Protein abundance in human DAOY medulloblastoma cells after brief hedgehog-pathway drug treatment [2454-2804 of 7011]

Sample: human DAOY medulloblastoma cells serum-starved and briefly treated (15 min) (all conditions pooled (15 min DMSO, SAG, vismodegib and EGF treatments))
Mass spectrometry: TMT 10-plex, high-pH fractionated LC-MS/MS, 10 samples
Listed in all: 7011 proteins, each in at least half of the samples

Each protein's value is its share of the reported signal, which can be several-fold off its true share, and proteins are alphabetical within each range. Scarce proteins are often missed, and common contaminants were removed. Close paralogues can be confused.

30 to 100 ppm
AAK1 – AP2-associated protein kinase 1 [Q2M2I8]
AAR2 – Protein AAR2 homolog [Q9Y312]
AARSD1 – Alanyl-tRNA editing protein Aarsd1 [Q9BTE6]
AATF – Protein AATF [Q9NY61]
ABHD11 – sn-1-specific diacylglycerol lipase ABHD11 [Q8NFV4]
ABR – Active breakpoint cluster region-related protein [Q12979]
ACAP2 – Arf-GAP with coiled-coil, ANK repeat and PH domain-containing protein 2 [Q15057]
ACBD3 – Golgi resident protein GCP60 [Q9H3P7]
ACSL4 – Long-chain-fatty-acid--CoA ligase 4 [O60488]
ACTR1A – Alpha-centractin [P61163]
ACYP1 – Acylphosphatase-1 [P07311]
ADK – Adenosine kinase [P55263]
AFF4 – AF4/FMR2 family member 4 [Q9UHB7]
AGPAT3 – 1-acyl-sn-glycerol-3-phosphate acyltransferase gamma [Q9NRZ7]
AHCYL2 – Adenosylhomocysteinase 3 [Q96HN2]
AIDA – Axin interactor, dorsalization-associated protein [Q96BJ3]
AK6 – Adenylate kinase isoenzyme 6 [Q9Y3D8]
AKR1E2 – 1,5-anhydro-D-fructose reductase [Q96JD6]
ALAD – Delta-aminolevulinic acid dehydratase [P13716]
AMPH – Amphiphysin [P49418]
ANPEP – Aminopeptidase N [P15144]
AP2A2 – AP-2 complex subunit alpha-2 [O94973]
AP3D1 – AP-3 complex subunit delta-1 [O14617]
APOOL – MICOS complex subunit MIC27 [Q6UXV4]
ARAP1 – Arf-GAP with Rho-GAP domain, ANK repeat and PH domain-containing protein 1 [Q96P48]
ARFGAP3 – ADP-ribosylation factor GTPase-activating protein 3 [Q9NP61]
ARHGEF40 – Rho guanine nucleotide exchange factor 40 [Q8TER5]
ARHGEF7 – Rho guanine nucleotide exchange factor 7 [Q14155]
ARRB1 – Beta-arrestin-1 [P49407]
ASL – Argininosuccinate lyase [P04424]
ATAD1 – Outer mitochondrial transmembrane helix translocase [Q8NBU5]
ATF1 – Cyclic AMP-dependent transcription factor ATF-1 [P18846]
ATP2B4 – Plasma membrane calcium-transporting ATPase 4 [P23634]
ATP5MK – ATP synthase F(0) complex subunit k, mitochondrial [Q96IX5]
ATP6V0D1 – V-type proton ATPase subunit d 1 [P61421]
ATPAF2 – ATP synthase mitochondrial F1 complex assembly factor 2 [Q8N5M1]
ATXN2 – Ataxin-2 [Q99700]
AUP1 – Lipid droplet-regulating VLDL assembly factor AUP1 [Q9Y679]
BAG5 – BAG family molecular chaperone regulator 5 [Q9UL15]
BCAS2 – Pre-mRNA-splicing factor SPF27 [O75934]
BCS1L – Mitochondrial chaperone BCS1 [Q9Y276]
BDH1 – D-beta-hydroxybutyrate dehydrogenase, mitochondrial [Q02338]
BECN1 – Beclin-1 [Q14457]
BET1 – BET1 homolog [O15155]
BICD2 – Protein bicaudal D homolog 2 [Q8TD16]
BIRC6 – Dual E2 ubiquitin-conjugating enzyme/E3 ubiquitin-protein ligase BIRC6 [Q9NR09]
BOLA3 – BolA-like protein 3 [Q53S33]
BPHL – Serine hydrolase BPHL [Q86WA6]
BPNT2 – Golgi-resident adenosine 3',5'-bisphosphate 3'-phosphatase [Q9NX62]
BRD3 – Bromodomain-containing protein 3 [Q15059]
BRD4 – Bromodomain-containing protein 4 [O60885]
C1orf52 – UPF0690 protein C1orf52 [Q8N6N3]
C2CD5 – C2 domain-containing protein 5 [Q86YS7]
CAMK2D – Calcium/calmodulin-dependent protein kinase type II subunit delta [Q13557]
CASP3 – Caspase-3 [P42574]
CAVIN3 – Caveolae-associated protein 3 [Q969G5]
CBFB – Core-binding factor subunit beta [Q13951]
CBR3 – Carbonyl reductase [NADPH] 3 [O75828]
CCDC9 – Coiled-coil domain-containing protein 9 [Q9Y3X0]
CCDC90B – Coiled-coil domain-containing protein 90B, mitochondrial [Q9GZT6]
CD58 – Lymphocyte function-associated antigen 3 [P19256]
CDK6 – Cyclin-dependent kinase 6 [Q00534]
CENPV – Centromere protein V [Q7Z7K6]
CETN2 – Centrin-2 [P41208]
CHAMP1 – Chromosome alignment-maintaining phosphoprotein 1 [Q96JM3]
CHD1 – Chromodomain-helicase-DNA-binding protein 1 [O14646]
CHD1L – Chromodomain-helicase-DNA-binding protein 1-like [Q86WJ1]
CHD2 – Chromodomain-helicase-DNA-binding protein 2 [O14647]
CHMP2B – Charged multivesicular body protein 2b [Q9UQN3]
CHMP6 – Charged multivesicular body protein 6 [Q96FZ7]
CLIC6 – Chloride intracellular channel protein 6 [Q96NY7]
CLIP1 – CAP-Gly domain-containing linker protein 1 [P30622]
CLPX – ATP-dependent clpX-like chaperone, mitochondrial [O76031]
COG3 – Conserved oligomeric Golgi complex subunit 3 [Q96JB2]
COG4 – Conserved oligomeric Golgi complex subunit 4 [Q9H9E3]
COIL – Coilin [P38432]
COL6A2 – Collagen alpha-2(VI) chain [P12110]
COMMD5 – COMM domain-containing protein 5 [Q9GZQ3]
CRKL – Crk-like protein [P46109]
CTHRC1 – Collagen triple helix repeat-containing protein 1 [Q96CG8]
CTTNBP2NL – CTTNBP2 N-terminal-like protein [Q9P2B4]
CWC22 – Pre-mRNA-splicing factor CWC22 homolog [Q9HCG8]
CYB5R1 – NADH-cytochrome b5 reductase 1 [Q9UHQ9]
CYBC1 – Cytochrome b-245 chaperone 1 [Q9BQA9]
DDRGK1 – DDRGK domain-containing protein 1 [Q96HY6]
DHX38 – Pre-mRNA-splicing factor ATP-dependent RNA helicase PRP16 [Q92620]
DIMT1 – Dimethyladenosine transferase [Q9UNQ2]
DNAJC1 – DnaJ homolog subfamily C member 1 [Q96KC8]
DNAJC10 – DnaJ homolog subfamily C member 10 [Q8IXB1]
DNAJC19 – Mitochondrial import inner membrane translocase subunit TIM14 [Q96DA6]
DNAJC9 – DnaJ homolog subfamily C member 9 [Q8WXX5]
DPH5 – Diphthine methyl ester synthase [Q9H2P9]
DPM3 – Dolichol-phosphate mannosyltransferase subunit 3 [Q9P2X0]
ECHDC1 – Ethylmalonyl-CoA decarboxylase [Q9NTX5]
EFHD1 – EF-hand domain-containing protein D1 [Q9BUP0]
EFL1 – Elongation factor-like GTPase 1 [Q7Z2Z2]
EHD1 – EH domain-containing protein 1 [Q9H4M9]
EHD2 – EH domain-containing protein 2 [Q9NZN4]
ERAL1 – GTPase Era, mitochondrial [O75616]
ERAP2 – Endoplasmic reticulum aminopeptidase 2 [Q6P179]
ERCC2 – General transcription and DNA repair factor IIH helicase subunit XPD [P18074]
EXOC1 – Exocyst complex component 1 [Q9NV70]
EXOSC1 – Exosome complex component CSL4 [Q9Y3B2]
FAM162A – Protein FAM162A [Q96A26]
FIBP – Acidic fibroblast growth factor intracellular-binding protein [O43427]
FIP1L1 – Pre-mRNA 3'-end-processing factor FIP1 [Q6UN15]
FNBP1 – Formin-binding protein 1 [Q96RU3]
FTO – Alpha-ketoglutarate-dependent dioxygenase FTO [Q9C0B1]
GAA – Lysosomal alpha-glucosidase [P10253]
GABPA – GA-binding protein alpha chain [Q06546]
GATD1 – Glutamine amidotransferase-like class 1 domain-containing protein 1 [Q8NB37]
GATM – Glycine amidinotransferase, mitochondrial [P50440]
GBF1 – Golgi-specific brefeldin A-resistance guanine nucleotide exchange factor 1 [Q92538]
GCC1 – GRIP and coiled-coil domain-containing protein 1 [Q96CN9]
GGA1 – ADP-ribosylation factor-binding protein GGA1 [Q9UJY5]
GLRX5 – Glutaredoxin-related protein 5, mitochondrial [Q86SX6]
GNB2 – Guanine nucleotide-binding protein G(I)/G(S)/G(T) subunit beta-2 [P62879]
GOSR2 – Golgi SNAP receptor complex member 2 [O14653]
GPAA1 – GPI-anchor transamidase component GPAA1 [O43292]
GPC4 – Glypican-4 [O75487]
GSDMD – Gasdermin-D [P57764]
GTF2B – Transcription initiation factor IIB [Q00403]
GTF2E1 – General transcription factor IIE subunit 1 [P29083]
GTF3C2 – General transcription factor 3C polypeptide 2 [Q8WUA4]
HCCS – Holocytochrome c-type synthase [P53701]
HINT2 – Adenosine 5'-monophosphoramidase HINT2 [Q9BX68]
HIP1 – Huntingtin-interacting protein 1 [O00291]
HMCES – Abasic site processing protein HMCES [Q96FZ2]
IFI35 – Interferon-induced 35 kDa protein [P80217]
IPO8 – Importin-8 [O15397]
IRF2BPL – Probable E3 ubiquitin-protein ligase IRF2BPL [Q9H1B7]
KAT2A – Histone acetyltransferase KAT2A [Q92830]
KCTD15 – BTB/POZ domain-containing protein KCTD15 [Q96SI1]
KHDRBS3 – KH domain-containing, RNA-binding, signal transduction-associated protein 3 [O75525]
KIF11 – Kinesin-like protein KIF11 [P52732]
KIF3A – Kinesin-like protein KIF3A [Q9Y496]
KIFC1 – Kinesin-like protein KIFC1 [Q9BW19]
KPNA6 – Importin subunit alpha-7 [O60684]
KTI12 – Protein KTI12 homolog [Q96EK9]
L1RE1 – LINE-1 retrotransposable element ORF1 protein [Q9UN81]
L2HGDH – L-2-hydroxyglutarate dehydrogenase, mitochondrial [Q9H9P8]
LACTB – Serine beta-lactamase-like protein LACTB, mitochondrial [P83111]
LAMP2 – Lysosome-associated membrane glycoprotein 2 [P13473]
LAMTOR4 – Ragulator complex protein LAMTOR4 [Q0VGL1]
LARP4 – La-related protein 4 [Q71RC2]
LCMT1 – Leucine carboxyl methyltransferase 1 [Q9UIC8]
LPCAT4 – Lysophospholipid acyltransferase LPCAT4 [Q643R3]
LRRFIP2 – Leucine-rich repeat flightless-interacting protein 2 [Q9Y608]
LSG1 – Large subunit GTPase 1 homolog [Q9H089]
LSM3 – U6 snRNA-associated Sm-like protein LSm3 [P62310]
LYPLAL1 – Lysophospholipase-like protein 1 [Q5VWZ2]
LYRM4 – LYR motif-containing protein 4 [Q9HD34]
MAN2A1 – Alpha-mannosidase 2 [Q16706]
MAP2K4 – Dual specificity mitogen-activated protein kinase kinase 4 [P45985]
MAP3K4 – Mitogen-activated protein kinase kinase kinase 4 [Q9Y6R4]
MAP3K7 – Mitogen-activated protein kinase kinase kinase 7 [O43318]
MAPK14 – Mitogen-activated protein kinase 14 [Q16539]
MCAM – Cell surface glycoprotein MUC18 [P43121]
MCTS1 – Malignant T-cell-amplified sequence 1 [Q9ULC4]
MDN1 – Midasin [Q9NU22]
MED6 – Mediator of RNA polymerase II transcription subunit 6 [O75586]
METAP1 – Methionine aminopeptidase 1 [P53582]
METTL17 – Ribosome assembly protein METTL17, mitochondrial [Q9H7H0]
MLEC – Malectin [Q14165]
MOB2 – MOB kinase activator 2 [Q70IA6]
MOB3A – MOB kinase activator 3A [Q96BX8]
MORF4L1 – Mortality factor 4-like protein 1 [Q9UBU8]
MRPL15 – Large ribosomal subunit protein uL15m [Q9P015]
MRPL24 – Large ribosomal subunit protein uL24m [Q96A35]
MRPL39 – Large ribosomal subunit protein mL39 [Q9NYK5]
MRPL45 – Large ribosomal subunit protein mL45 [Q9BRJ2]
MRPL46 – Large ribosomal subunit protein mL46 [Q9H2W6]
MRPL50 – Large ribosomal subunit protein mL50 [Q8N5N7]
MRPL51 – Large ribosomal subunit protein mL51 [Q4U2R6]
MRPL53 – Large ribosomal subunit protein mL53 [Q96EL3]
MRPS17 – Small ribosomal subunit protein uS17m [Q9Y2R5]
MRPS31 – Small ribosomal subunit protein mS31 [Q92665]
MTR – Methionine synthase [Q99707]
MYO18A – Unconventional myosin-XVIIIa [Q92614]
NACC1 – Nucleus accumbens-associated protein 1 [Q96RE7]
NBAS – NBAS subunit of NRZ tethering complex [A2RRP1]
NCSTN – Nicastrin [Q92542]
NDUFA2 – NADH dehydrogenase [ubiquinone] 1 alpha subcomplex subunit 2 [O43678]
NDUFAB1 – Acyl carrier protein, mitochondrial [O14561]
NDUFB5 – NADH dehydrogenase [ubiquinone] 1 beta subcomplex subunit 5, mitochondrial [O43674]
NDUFB8 – NADH dehydrogenase [ubiquinone] 1 beta subcomplex subunit 8, mitochondrial [O95169]
NECAP2 – Adaptin ear-binding coat-associated protein 2 [Q9NVZ3]
NELFCD – Negative elongation factor C/D [Q8IXH7]
NFIB – Nuclear factor 1 B-type [O00712]
NFKB1 – Nuclear factor NF-kappa-B p105 subunit [P19838]
NFS1 – Cysteine desulfurase [Q9Y697]
NGLY1 – Peptide-N(4)-(N-acetyl-beta-glucosaminyl)asparagine amidase [Q96IV0]
NIFK – MKI67 FHA domain-interacting nucleolar phosphoprotein [Q9BYG3]
NME7 – Nucleoside diphosphate kinase homolog 7 [Q9Y5B8]
NOC2L – Nucleolar complex protein 2 homolog [Q9Y3T9]
NPTN – Neuroplastin [Q9Y639]
NT5C3A – Cytosolic 5'-nucleotidase 3A [Q9H0P0]
NUB1 – NEDD8 ultimate buster 1 [Q9Y5A7]
NUMB – Protein numb homolog [P49757]
NUP210 – Nuclear pore membrane glycoprotein 210 [Q8TEM1]
NUP35 – Nucleoporin NUP35 [Q8NFH5]
NUP54 – Nucleoporin p54 [Q7Z3B4]
OAT – Ornithine aminotransferase, mitochondrial [P04181]
OCLN – Occludin [Q16625]
ORC5 – Origin recognition complex subunit 5 [O43913]
OS9 – Protein OS-9 [Q13438]
OSBPL11 – Oxysterol-binding protein-related protein 11 [Q9BXB4]
PACS1 – Phosphofurin acidic cluster sorting protein 1 [Q6VY07]
PARP2 – Poly [ADP-ribose] polymerase 2 [Q9UGN5]
PARP9 – Protein mono-ADP-ribosyltransferase PARP9 [Q8IXQ6]
PCYT2 – Ethanolamine-phosphate cytidylyltransferase [Q99447]
PDP1 – [Pyruvate dehydrogenase [acetyl-transferring]]-phosphatase 1, mitochondrial [Q9P0J1]
PDXK – Pyridoxal kinase [O00764]
PI4KB – Phosphatidylinositol 4-kinase beta [Q9UBF8]
PIGK – GPI-anchor transamidase [Q92643]
PLD3 – 5'-3' exonuclease PLD3 [Q8IV08]
PLEKHA2 – Pleckstrin homology domain-containing family A member 2 [Q9HB19]
PNKP – Bifunctional polynucleotide phosphatase/kinase [Q96T60]
POLB – DNA polymerase beta [P06746]
POLR1B – DNA-directed RNA polymerase I subunit RPA2 [Q9H9Y6]
PPAT – Amidophosphoribosyltransferase [Q06203]
PPHLN1 – Periphilin-1 [Q8NEY8]
PPIC – Peptidyl-prolyl cis-trans isomerase C [P45877]
PPIL2 – RING-type E3 ubiquitin-protein ligase PPIL2 [Q13356]
PPP1CA – Serine/threonine-protein phosphatase PP1-alpha catalytic subunit [P62136]
PPP1R10 – Serine/threonine-protein phosphatase 1 regulatory subunit 10 [Q96QC0]
PPP1R2 – Protein phosphatase inhibitor 2 [P41236]
PPP2CA – Serine/threonine-protein phosphatase 2A catalytic subunit alpha isoform [P67775]
PPP2R5C – Serine/threonine-protein phosphatase 2A 56 kDa regulatory subunit gamma isoform [Q13362]
PPP4R2 – Serine/threonine-protein phosphatase 4 regulatory subunit 2 [Q9NY27]
PPP4R3A – Serine/threonine-protein phosphatase 4 regulatory subunit 3A [Q6IN85]
PPP6R3 – Serine/threonine-protein phosphatase 6 regulatory subunit 3 [Q5H9R7]
PRAF2 – PRA1 family protein 2 [O60831]
PRCP – Lysosomal Pro-X carboxypeptidase [P42785]
PRIM1 – DNA primase small subunit [P49642]
PSMB8 – Proteasome subunit beta type-8 [P28062]
PSMB9 – Proteasome subunit beta type-9 [P28065]
PSME4 – Proteasome activator complex subunit 4 [Q14997]
PTBP3 – Polypyrimidine tract-binding protein 3 [O95758]
PTK2 – Focal adhesion kinase 1 [Q05397]
PTPN2 – Tyrosine-protein phosphatase non-receptor type 2 [P17706]
PTPN23 – Tyrosine-protein phosphatase non-receptor type 23 [Q9H3S7]
PYCARD – Apoptosis-associated speck-like protein containing a CARD [Q9ULZ3]
PYCR1 – Pyrroline-5-carboxylate reductase 1, mitochondrial [P32322]
QSOX2 – Sulfhydryl oxidase 2 [Q6ZRP7]
QTRT2 – Queuine tRNA-ribosyltransferase accessory subunit 2 [Q9H974]
RAB18 – Ras-related protein Rab-18 [Q9NP72]
RAB31 – Ras-related protein Rab-31 [Q13636]
RAB32 – Ras-related protein Rab-32 [Q13637]
RABGEF1 – Rab5 GDP/GTP exchange factor [Q9UJ41]
RAMAC – RNA guanine-N7 methyltransferase activating subunit [Q9BTL3]
RB1 – Retinoblastoma-associated protein [P06400]
RHOT1 – Mitochondrial Rho GTPase 1 [Q8IXI2]
RIF1 – Telomere-associated protein RIF1 [Q5UIP0]
RINT1 – RAD50-interacting protein 1 [Q6NUQ1]
RIOK1 – Serine/threonine-protein kinase RIO1 [Q9BRS2]
RIPK1 – Receptor-interacting serine/threonine-protein kinase 1 [Q13546]
RLIG1 – RNA ligase 1 [Q8N999]
RNF40 – E3 ubiquitin-protein ligase BRE1B [O75150]
ROCK1 – Rho-associated protein kinase 1 [Q13464]
RPE – Ribulose-phosphate 3-epimerase [Q96AT9]
RPRD1A – Regulation of nuclear pre-mRNA domain-containing protein 1A [Q96P16]
RRP1 – Ribosomal RNA processing protein 1 homolog A [P56182]
RRP15 – RRP15-like protein [Q9Y3B9]
SAAL1 – Protein SAAL1 [Q96ER3]
SCAMP3 – Secretory carrier-associated membrane protein 3 [O14828]
SCPEP1 – Retinoid-inducible serine carboxypeptidase [Q9HB40]
SEC14L2 – SEC14-like protein 2 [O76054]
SEC63 – Translocation protein SEC63 homolog [Q9UGP8]
SEH1L – Nucleoporin SEH1 [Q96EE3]
SEPHS1 – Selenide, water dikinase 1 [P49903]
SEPTIN10 – Septin-10 [Q9P0V9]
SETX – Probable helicase senataxin [Q7Z333]
SHTN1 – Shootin-1 [A0MZ66]
SIN3A – Paired amphipathic helix protein Sin3a [Q96ST3]
SIPA1L1 – Signal-induced proliferation-associated 1-like protein 1 [O43166]
SLC1A5 – Neutral amino acid transporter B(0) [Q15758]
SLC25A19 – Mitochondrial thiamine pyrophosphate carrier [Q9HC21]
SLC25A46 – Mitochondrial outer membrane protein SLC25A46 [Q96AG3]
SLC27A4 – Long-chain fatty acid transport protein 4 [Q6P1M0]
SLC38A1 – Sodium-coupled neutral amino acid symporter 1 [Q9H2H9]
SLC3A2 – Amino acid transporter heavy chain SLC3A2 [P08195]
SLC4A1AP – Kanadaptin [Q9BWU0]
SLC7A1 – High affinity cationic amino acid transporter 1 [P30825]
SLX9 – Ribosome biogenesis protein SLX9 homolog [Q9NSI2]
SMAD4 – Mothers against decapentaplegic homolog 4 [Q13485]
SMAP1 – Stromal membrane-associated protein 1 [Q8IYB5]
SMARCA2 – SWI/SNF-related matrix-associated actin-dependent regulator of chromatin subfamily A member 2 [P51531]
SMCHD1 – Structural maintenance of chromosomes flexible hinge domain-containing protein 1 [A6NHR9]
SNX15 – Sorting nexin-15 [Q9NRS6]
SNX5 – Sorting nexin-5 [Q9Y5X3]
SPTBN2 – Spectrin beta chain, non-erythrocytic 2 [O15020]
SQLE – Squalene monooxygenase [Q14534]
STK10 – Serine/threonine-protein kinase 10 [O94804]
STRBP – Spermatid perinuclear RNA-binding protein [Q96SI9]
STX12 – Syntaxin-12 [Q86Y82]
STX4 – Syntaxin-4 [Q12846]
SUGP1 – SURP and G-patch domain-containing protein 1 [Q8IWZ8]
SUN1 – SUN domain-containing protein 1 [O94901]
SUN2 – SUN domain-containing protein 2 [Q9UH99]
SUPT6H – Transcription elongation factor SPT6 [Q7KZ85]
SVIP – Small VCP/p97-interacting protein [Q8NHG7]
SWAP70 – Switch-associated protein 70 [Q9UH65]
SYNM – Synemin [O15061]
TAPBP – Tapasin [O15533]
TBC1D10B – TBC1 domain family member 10B [Q4KMP7]
TBCD – Tubulin-specific chaperone D [Q9BTW9]
TDRKH – Tudor and KH domain-containing protein [Q9Y2W6]
TEX10 – Testis-expressed protein 10 [Q9NXF1]
THBS1 – Thrombospondin-1 [P07996]
THG1L – Probable tRNA(His) guanylyltransferase [Q9NWX6]
TM9SF3 – Transmembrane 9 superfamily member 3 [Q9HD45]
TMEM87A – Transmembrane protein 87A [Q8NBN3]
TMX2 – Thioredoxin-related transmembrane protein 2 [Q9Y320]
TRA2A – Transformer-2 protein homolog alpha [Q13595]
TRAF2 – TNF receptor-associated factor 2 [Q12933]
TRIM4 – E3 ubiquitin-protein ligase TRIM4 [Q9C037]
TRMT1L – tRNA (guanine(27)-N(2))-dimethyltransferase [Q7Z2T5]
TRMT61A – tRNA (adenine(58)-N(1))-methyltransferase catalytic subunit TRMT61A [Q96FX7]
TRRAP – Transformation/transcription domain-associated protein [Q9Y4A5]
TSC2 – Tuberin [P49815]
TSPAN6 – Tetraspanin-6 [O43657]
TTK – Dual specificity protein kinase TTK [P33981]
TXN2 – Thioredoxin, mitochondrial [Q99757]
TXNDC15 – Thioredoxin domain-containing protein 15 [Q96J42]
TXNL1 – Thioredoxin-like protein 1 [O43396]
UBE2G2 – Ubiquitin-conjugating enzyme E2 G2 [P60604]
UBE2R2 – Ubiquitin-conjugating enzyme E2 R2 [Q712K3]
UBE3A – Ubiquitin-protein ligase E3A [Q05086]
UBQLN4 – Ubiquilin-4 [Q9NRR5]
USP15 – Ubiquitin carboxyl-terminal hydrolase 15 [Q9Y4E8]
USP48 – Ubiquitin carboxyl-terminal hydrolase 48 [Q86UV5]
USP9X – Ubiquitin carboxyl-terminal hydrolase 9X [Q93008]
UTP15 – U3 small nucleolar RNA-associated protein 15 homolog [Q8TED0]
UTP20 – Small subunit processome component 20 homolog [O75691]
UTP25 – U3 small nucleolar RNA-associated protein 25 homolog [Q68CQ4]
UTP4 – U3 small nucleolar RNA-associated protein 4 homolog [Q969X6]
UTP6 – U3 small nucleolar RNA-associated protein 6 homolog [Q9NYH9]
VKORC1L1 – Vitamin K epoxide reductase complex subunit 1-like protein 1 [Q8N0U8]
VPS26A – Vacuolar protein sorting-associated protein 26A [O75436]
VPS45 – Vacuolar protein sorting-associated protein 45 [Q9NRW7]
VPS4B – Vacuolar protein sorting-associated protein 4B [O75351]
WASHC5 – WASH complex subunit 5 [Q12768]
WDR11 – WD repeat-containing protein 11 [Q9BZH6]
WDR44 – WD repeat-containing protein 44 [Q5JSH3]
WDR82 – WD repeat-containing protein 82 [Q6UXN9]
XPOT – Exportin-T [O43592]
ZC3HC1 – Zinc finger C3HC-type protein 1 [Q86WB0]
ZCCHC8 – Zinc finger CCHC domain-containing protein 8 [Q6NZY4]
ZMYM4 – Zinc finger MYM-type protein 4 [Q5VZL5]
ZNF318 – Zinc finger protein 318 [Q5VUA4]